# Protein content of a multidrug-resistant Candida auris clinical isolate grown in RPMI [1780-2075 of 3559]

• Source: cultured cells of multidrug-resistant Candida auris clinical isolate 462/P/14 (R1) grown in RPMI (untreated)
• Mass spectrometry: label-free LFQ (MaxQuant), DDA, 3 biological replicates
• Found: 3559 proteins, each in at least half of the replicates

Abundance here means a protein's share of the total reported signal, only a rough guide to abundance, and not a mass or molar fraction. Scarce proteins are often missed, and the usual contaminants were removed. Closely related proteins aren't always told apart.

gene,name,amount (ppm),seen in
B9J08_003617,General negative regulator of transcription subunit,54,3/3
B9J08_000910,CP-type G domain-containing protein,54,3/3
B9J08_005220,Elongator complex protein 1,54,3/3
B9J08_000580,Mss4-like protein,54,3/3
B9J08_001035,AD domain-containing protein,54,3/3
B9J08_003462,Peroxisomal targeting signal receptor,54,3/3
B9J08_002806,Mitochondrial inner membrane protease ATP23,54,3/3
B9J08_002816,Mitochondrial carrier protein,54,3/3
B9J08_005520,Uricase,54,3/3
B9J08_003021,WD_REPEATS_REGION domain-containing protein,54,3/3
B9J08_003287,Plus3 domain-containing protein,54,3/3
B9J08_002506,DUF4110 domain-containing protein,54,3/3
B9J08_000271,Cytochrome b mRNA-processing protein 4,54,3/3
B9J08_004682,"Arginine biosynthesis bifunctional protein ArgJ, mitochondrial",54,3/3
B9J08_000345,5-deoxynucleotidase,54,3/3
B9J08_002162,Histone chaperone RTT106,54,3/3
B9J08_004837,Pyridoxal 5-phosphate synthase,54,3/3
B9J08_001318,Trafficking protein particle complex subunit,54,3/3
B9J08_005240,RXT2_N domain-containing protein,54,3/3
B9J08_005140,Nudix hydrolase domain-containing protein,54,3/3
B9J08_001394,Uncharacterized protein,54,3/3
B9J08_003032,Tafazzin family protein,54,3/3
B9J08_002508,rRNA adenine N(6)-methyltransferase,54,3/3
B9J08_001471,KRR1 small subunit processome component,54,3/3
B9J08_003035,Uncharacterized protein,53,3/3
B9J08_001933,Selenoprotein O,53,3/3
B9J08_000251,aspartyl aminopeptidase,53,3/3
B9J08_000312,SpoU_methylase domain-containing protein,53,3/3
B9J08_005397,Cytosine deaminase,53,3/3
B9J08_004137,Sec2p domain-containing protein,53,3/3
B9J08_001887,5-aminolevulinate synthase,53,3/3
B9J08_004299,GTP cyclohydrolase 1,53,3/3
B9J08_003559,J domain-containing protein,53,3/3
B9J08_001346,Leo1-like protein,53,3/3
B9J08_004734,Phosphoinositide 5-phosphatase,53,3/3
B9J08_000875,Uncharacterized protein,53,3/3
B9J08_002354,DRIM domain-containing protein,53,3/3
B9J08_004676,RRM domain-containing protein,52,3/3
B9J08_004151,Uncharacterized protein,52,3/3
B9J08_005364,tRNA (adenine(58)-N(1))-methyltransferase non-catalytic subunit TRM6,52,3/3
B9J08_002527,NADH dehydrogenase [ubiquinone] 1 beta subcomplex subunit 7,52,3/3
B9J08_000213,dynamin GTPase,52,3/3
B9J08_001806,GYF domain-containing protein,52,3/3
B9J08_001743,Pal1 cell morphology protein,52,3/3
B9J08_004030,cAMP-dependent protein kinase type 3,52,3/3
B9J08_000957,Mitochondrial import inner membrane translocase subunit Tim21,52,3/3
B9J08_002637,Uncharacterized protein,52,3/3
B9J08_004388,PUM-HD domain-containing protein,52,3/3
B9J08_003027,Protein BIG1,52,3/3
B9J08_002305,Uncharacterized protein,52,3/3
B9J08_004712,PH domain-containing protein,52,3/3
B9J08_000332,Nuclear pore complex protein,52,3/3
B9J08_004304,PhoD-like phosphatase domain-containing protein,52,3/3
B9J08_001861,Very long-chain fatty acid transport protein,52,3/3
B9J08_001804,Uncharacterized protein,52,3/3
B9J08_002702,t-SNARE coiled-coil homology domain-containing protein,52,3/3
B9J08_003307,Vacuolar protein sorting-associated protein 26,52,3/3
B9J08_004586,MINDY_DUB domain-containing protein,52,3/3
B9J08_002926,ABC1 domain-containing protein,52,3/3
B9J08_005164,Uncharacterized protein,51,3/3
B9J08_003847,Uncharacterized protein,51,3/3
B9J08_005214,WD_REPEATS_REGION domain-containing protein,51,3/3
B9J08_002458,Histone acetyltransferase type B catalytic subunit,51,3/3
B9J08_002562,TFIID subunit TAF5 NTD2 domain-containing protein,51,3/3
B9J08_005296,Uncharacterized protein,51,3/3
B9J08_005442,WD_REPEATS_REGION domain-containing protein,51,3/3
B9J08_000257,U3 small nucleolar RNA-associated protein 6 N-terminal domain-containing protein,51,3/3
B9J08_004666,DAO domain-containing protein,51,3/3
B9J08_005177,Phosphoglycerate mutase-like protein,51,3/3
B9J08_003039,SRP9-21 domain-containing protein,51,3/3
B9J08_001314,Uncharacterized protein,51,3/3
B9J08_001724,ABC transporter domain-containing protein,51,3/3
B9J08_001588,Cytochrome P450,51,3/3
B9J08_002664,NUA/TPR/MLP1-2-like domain-containing protein,51,3/3
B9J08_003676,Transcription factor IWS1,51,3/3
B9J08_001846,NTF2 domain-containing protein,51,3/3
B9J08_000059,Peroxisome assembly protein 22,51,3/3
B9J08_001386,Glc8 protein,51,3/3
B9J08_002710,Uncharacterized protein,51,3/3
B9J08_002936,Ribosomal lysine N-methyltransferase 4,51,3/3
B9J08_000608,ER membrane protein complex subunit 7 beta-sandwich domain-containing protein,51,3/3
B9J08_003788,SEC7 domain-containing protein,50,3/3
AIM11,Altered inheritance of mitochondria protein 11,50,3/3
B9J08_000724,Uncharacterized protein,50,3/3
B9J08_001151,Aldedh domain-containing protein,50,3/3
B9J08_003328,Uncharacterized protein,50,3/3
B9J08_003798,DNA-binding protein RAP1,50,3/3
ERB1,Ribosome biogenesis protein ERB1,50,3/3
B9J08_000933,Uncharacterized protein,50,3/3
B9J08_001694,Protein YIF1,50,3/3
B9J08_004620,RRM domain-containing protein,50,3/3
B9J08_003016,Beta-mannosyltransferase,50,3/3
B9J08_001224,Flavodoxin-like domain-containing protein,50,3/3
B9J08_001645,Cystathionine beta-lyase,50,3/3
B9J08_001959,Histidine kinase,50,3/3
B9J08_001244,Hydrolase_4 domain-containing protein,50,3/3
B9J08_001654,ThiF domain-containing protein,50,3/3
B9J08_005457,Uncharacterized protein,50,3/3
B9J08_000704,Uncharacterized protein,50,3/3
B9J08_005016,Nucleoporin Nup133/Nup155-like C-terminal domain-containing protein,50,3/3
B9J08_000590,RNA-binding protein,50,3/3
B9J08_000818,ABC transporter domain-containing protein,49,3/3
B9J08_004542,Very-long-chain (3R)-3-hydroxyacyl-CoA dehydratase,49,3/3
B9J08_000525,Uncharacterized protein,49,3/3
B9J08_000537,Pre-rRNA-processing protein PNO1,49,3/3
B9J08_002179,t-SNARE coiled-coil homology domain-containing protein,49,3/3
B9J08_000820,Hcy-binding domain-containing protein,49,3/3
B9J08_005433,Protein kinase domain-containing protein,49,3/3
B9J08_000854,Pyridoxamine 5'-phosphate oxidase Alr4036 family FMN-binding domain-containing protein,49,3/3
B9J08_000204,Protein CASP,49,3/3
B9J08_002396,t-SNARE coiled-coil homology domain-containing protein,49,3/3
B9J08_003384,Ribosomal protein S18,49,3/3
B9J08_000886,Scaffold protein Nfu/NifU N-terminal domain-containing protein,49,3/3
B9J08_001979,"DNA-directed RNA polymerases I, II, and III subunit RPABC3",49,3/3
B9J08_003037,Uncharacterized protein,49,3/3
B9J08_000659,Mitochondrial chaperone BCS1,48,3/3
B9J08_002439,Ubiquinone biosynthesis protein,48,3/3
B9J08_004077,Sm domain-containing protein,48,3/3
B9J08_003216,Fe2OG dioxygenase domain-containing protein,48,3/3
B9J08_002000,Nucleolar protein 9,48,3/3
B9J08_001682,Diacylglycerol O-acyltransferase,48,3/3
B9J08_000037,Mitochondrial presequence protease,48,3/3
B9J08_003128,Uncharacterized protein,48,3/3
B9J08_001139,18S rRNA biogenesis protein RCL1,48,3/3
B9J08_003260,Uncharacterized protein,48,3/3
B9J08_002968,MARVEL domain-containing protein,48,3/3
B9J08_002494,Importin N-terminal domain-containing protein,48,3/3
B9J08_002308,Protein EFR3,48,3/3
LSM1,U6 snRNA-associated Sm-like protein LSm1,48,3/3
B9J08_001027,C2 NT-type domain-containing protein,48,3/3
B9J08_004228,4-nitrophenylphosphatase,47,3/3
B9J08_002384,Uncharacterized protein,47,3/3
B9J08_000428,tRNA pseudouridine(55) synthase,47,3/3
COQ4,"Ubiquinone biosynthesis protein COQ4, mitochondrial",47,3/3
B9J08_000253,DAO domain-containing protein,47,3/3
B9J08_005402,Exocyst complex component EXO84,47,3/3
B9J08_004811,mRNA cap guanine-N7 methyltransferase,47,3/3
B9J08_000338,Sec3-PIP2_bind domain-containing protein,47,3/3
B9J08_003732,Glycogen synthase kinase 1,47,3/3
B9J08_000734,Large ribosomal subunit protein bL21m,47,3/3
B9J08_004893,MFS domain-containing protein,47,3/3
B9J08_001046,Ribosomal protein L13,47,3/3
B9J08_000114,"fructose-2,6-bisphosphate 2-phosphatase",47,3/3
B9J08_001848,N-acetyltransferase domain-containing protein,47,3/3
B9J08_003427,Uncharacterized protein,47,3/3
B9J08_002374,Mannosyltransferase OCH1,47,3/3
B9J08_005312,Ribosomal protein S6,47,3/3
B9J08_000076,Calponin-homology (CH) domain-containing protein,47,3/3
B9J08_000330,Methyltransferase domain-containing protein,47,3/3
B9J08_003298,WD_REPEATS_REGION domain-containing protein,47,3/3
B9J08_000993,Transcription factor CBF/NF-Y/archaeal histone domain-containing protein,47,3/3
B9J08_003853,Uncharacterized protein,46,3/3
B9J08_002683,Aminotransferase class I/classII large domain-containing protein,46,3/3
B9J08_001493,Protein kinase domain-containing protein,46,3/3
B9J08_004275,Uncharacterized protein,46,3/3
B9J08_002711,Uncharacterized protein,46,3/3
B9J08_001297,Inositol hexakisphosphate and diphosphoinositol-pentakisphosphate kinase,46,3/3
B9J08_002054,RNA polymerase II-associated protein RBA50,46,3/3
B9J08_003151,SH3 domain-containing protein,46,3/3
B9J08_003806,Phosducin domain-containing protein,46,3/3
B9J08_001649,Protein HIR,46,3/3
B9J08_002207,Elongator complex protein 2,46,3/3
B9J08_000132,Mannan polymerase II complex ANP1 subunit,46,3/3
B9J08_004034,Uncharacterized protein,46,3/3
B9J08_005337,ACB domain-containing protein,46,3/3
B9J08_003602,Pre-rRNA-processing protein IPI3,46,3/3
B9J08_001668,Geranylgeranyl transferase type-2 subunit beta,46,3/3
B9J08_001374,6PF2K domain-containing protein,46,3/3
B9J08_000566,3-ketodihydrosphingosine reductase TSC10,46,3/3
B9J08_000610,Beige/BEACH domain protein,46,3/3
B9J08_000030,Uncharacterized protein,45,3/3
B9J08_003826,TRUD domain-containing protein,45,3/3
B9J08_001828,2-dehydropantoate 2-reductase,45,3/3
B9J08_000302,Signal recognition particle subunit SRP14,45,3/3
B9J08_001091,Uncharacterized protein,45,3/3
B9J08_000944,NAD(P)H-hydrate epimerase,45,3/3
B9J08_005076,Mitochondrial import inner membrane translocase subunit TIM22,45,3/3
B9J08_000137,Transcription initiation factor IIF subunit beta,45,3/3
B9J08_001272,N-(5-phosphoribosyl)anthranilate isomerase,45,3/3
B9J08_004517,Uncharacterized protein,45,3/3
B9J08_001315,Allantoicase,45,3/3
B9J08_005021,Rab-GAP TBC domain-containing protein,45,3/3
B9J08_005346,Protein BOI2,45,3/3
B9J08_001105,DNA helicase,45,3/3
B9J08_003251,"Glucan 1,3-beta-glucosidase",45,3/3
B9J08_004528,Uncharacterized protein,45,3/3
B9J08_004850,AAA+ ATPase domain-containing protein,45,3/3
B9J08_000214,NET1-associated nuclear protein 1,45,3/3
B9J08_001811,Uncharacterized protein,45,3/3
B9J08_004532,"Endo-1,3(4)-beta-glucanase",45,3/3
B9J08_002799,CBS domain-containing protein,45,3/3
B9J08_003196,tRNA dimethylallyltransferase,45,3/3
B9J08_001328,Peptidylprolyl isomerase,45,3/3
B9J08_003720,TATA-binding protein-associated factor mot1,45,3/3
B9J08_004974,Uncharacterized protein,45,3/3
B9J08_000862,HTH myb-type domain-containing protein,45,3/3
B9J08_001410,Cleavage/polyadenylation specificity factor A subunit C-terminal domain-containing protein,45,3/3
B9J08_001335,Uncharacterized protein,45,3/3
B9J08_000733,Uncharacterized protein,45,3/3
B9J08_003012,Uncharacterized protein,45,3/3
B9J08_004874,GTP--RNA guanylyltransferase,44,3/3
B9J08_004130,Utp12 domain-containing protein,44,3/3
B9J08_000276,Chaperone DnaK,44,3/3
B9J08_000827,Nudix hydrolase domain-containing protein,44,3/3
B9J08_002183,Chitinase,44,3/3
MED20,Mediator of RNA polymerase II transcription subunit 20,44,3/3
B9J08_003966,FAR1 domain-containing protein,44,3/3
B9J08_003040,Metal ion transporter,44,3/3
B9J08_001511,PH domain-containing protein,44,3/3
B9J08_002285,Uncharacterized protein,44,3/3
B9J08_002275,"Ditrans,polycis-polyprenyl diphosphate synthase ((2E,6E)-farnesyldiphosphate specific)",44,3/3
B9J08_001634,Sec20 C-terminal domain-containing protein,44,3/3
B9J08_000201,PPR_long domain-containing protein,44,3/3
B9J08_002862,Mitochondrial protein PET191,44,3/3
B9J08_001652,Fe-S protein assembly co-chaperone HscB,44,3/3
B9J08_003410,Defective in cullin neddylation protein,44,3/3
B9J08_003728,Gluconokinase,44,3/3
B9J08_004585,Uncharacterized protein,44,3/3
B9J08_005234,Nucleoporin Nup120/160 beta-propeller domain-containing protein,44,3/3
B9J08_000581,Long-chain-alcohol oxidase,44,3/3
B9J08_001973,Uncharacterized protein,44,3/3
B9J08_003001,Exocyst complex component SEC5,44,3/3
B9J08_005170,Complex 1 LYR protein domain-containing protein,44,3/3
B9J08_003124,Uncharacterized protein,44,3/3
B9J08_003494,Uncharacterized protein,44,3/3
B9J08_004143,Uncharacterized protein,44,3/3
B9J08_004925,Rhomboid-type serine protease 2,44,3/3
B9J08_003870,Cell differentiation protein rcd1,43,3/3
B9J08_003555,Trafficking protein particle complex subunit,43,3/3
B9J08_004654,tRNA (adenine(58)-N(1))-methyltransferase catalytic subunit TRM61,43,3/3
B9J08_000408,UDP-glucose:glycoprotein glucosyltransferase,43,3/3
B9J08_002123,Mannosyltransferase OCH1,43,3/3
B9J08_004069,Uncharacterized protein,43,3/3
B9J08_005167,Uncharacterized protein,43,3/3
B9J08_001600,Mitochondrial carrier protein,43,3/3
B9J08_001831,Uncharacterized protein,43,3/3
B9J08_002911,Calcium-binding protein NCS-1,43,3/3
B9J08_001564,UBC core domain-containing protein,43,3/3
TRM82,tRNA (guanine-N(7)-)-methyltransferase non-catalytic subunit TRM82,43,3/3
B9J08_000870,Nucleolar protein 12,43,3/3
B9J08_002828,RNase_PH domain-containing protein,43,3/3
B9J08_001192,Uncharacterized protein,43,3/3
B9J08_002831,Uncharacterized protein,43,3/3
B9J08_004206,Calnexin,43,3/3
B9J08_000520,Lgl_C domain-containing protein,43,3/3
B9J08_000248,Serine/threonine-protein kinase RIO1,42,3/3
B9J08_000685,Uncharacterized protein,42,3/3
B9J08_004555,Conserved oligomeric Golgi complex subunit 5,42,3/3
B9J08_002137,Inner nuclear membrane protein SRC1,42,3/3
B9J08_004549,P/Homo B domain-containing protein,42,3/3
B9J08_001560,PDCD2_C domain-containing protein,42,3/3
B9J08_000883,Ribosome biogenesis protein NOP53,42,3/3
B9J08_004594,Nucleoporin NDC1,42,3/3
B9J08_003556,Uncharacterized protein,42,3/3
B9J08_003553,FAD-binding PCMH-type domain-containing protein,42,3/3
B9J08_004363,Ubiquitin carboxyl-terminal hydrolase,42,3/3
B9J08_004039,RNase III domain-containing protein,42,3/3
B9J08_002846,Phospholipid/glycerol acyltransferase domain-containing protein,42,3/3
B9J08_000392,ThiF domain-containing protein,42,3/3
MCM7,DNA replication licensing factor MCM7,42,3/3
B9J08_000935,PX domain-containing protein,42,3/3
B9J08_005464,Peroxin-1,42,3/3
B9J08_000182,C3H1-type domain-containing protein,42,3/3
B9J08_002444,Uncharacterized protein,42,3/3
B9J08_004516,Spt20-like SEP domain-containing protein,42,3/3
B9J08_001134,DNA-directed RNA polymerase subunit,42,3/3
B9J08_000328,Peptide chain release factor 1,42,3/3
B9J08_000802,Uncharacterized protein,42,3/3
B9J08_003952,DUF2423 domain-containing protein,42,3/3
B9J08_002511,Uncharacterized protein,41,3/3
B9J08_001419,Uncharacterized protein,41,3/3
B9J08_000495,USP domain-containing protein,41,3/3
B9J08_001110,N-acetyltransferase domain-containing protein,41,3/3
B9J08_002792,Protein kinase domain-containing protein,41,3/3
B9J08_003805,DUF866-domain-containing protein,41,3/3
B9J08_001356,Uncharacterized protein,41,3/3
B9J08_005224,CDP-diacylglycerol--inositol 3-phosphatidyltransferase,41,3/3
B9J08_005476,DNA replication licensing factor MCM2,41,3/3
B9J08_001693,DNA polymerase epsilon catalytic subunit,41,3/3
B9J08_002299,Decapping nuclease,41,3/3
B9J08_002007,Uncharacterized protein,41,3/3
B9J08_005299,Uncharacterized protein,41,2/3
B9J08_004141,Protein YIP,41,3/3
B9J08_005467,ER membrane protein complex subunit 3,41,3/3
B9J08_005432,"Monothiol glutaredoxin-5, mitochondrial",41,3/3
B9J08_001544,Post-GPI attachment to proteins factor 3,41,3/3
B9J08_000815,WD_REPEATS_REGION domain-containing protein,41,3/3
B9J08_004060,Uncharacterized protein,41,3/3
B9J08_002346,Phospholipid-transporting ATPase,41,3/3
B9J08_002888,CCR4-Not complex 3-5-exoribonuclease subunit Ccr4,41,3/3
B9J08_004700,RanBD1 domain-containing protein,41,3/3
B9J08_003890,tRNA (guanine(9)-N1)-methyltransferase,40,3/3
B9J08_001780,Exocyst complex component Sec6,40,3/3
B9J08_005437,SCP domain-containing protein,40,3/3
B9J08_003687,Brix domain-containing protein,40,3/3
B9J08_004164,Multiple RNA-binding domain-containing protein 1,40,3/3